Cricetulus griseus I79_011702 – DnaJ-like subfamily C member 7

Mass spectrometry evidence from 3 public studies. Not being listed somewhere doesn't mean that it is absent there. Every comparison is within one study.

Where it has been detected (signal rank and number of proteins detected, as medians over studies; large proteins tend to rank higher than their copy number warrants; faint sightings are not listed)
CHO-K1 cells | no. 800 of 5000 (2 studies, 670 to 920)
CHO-K1GS cells | no. 2100 of 4700 (1 study)

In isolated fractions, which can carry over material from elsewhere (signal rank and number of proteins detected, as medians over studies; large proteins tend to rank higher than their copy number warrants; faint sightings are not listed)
CHO cells, subcellular fractions pooled | no. 1200 of 4600 (1 study)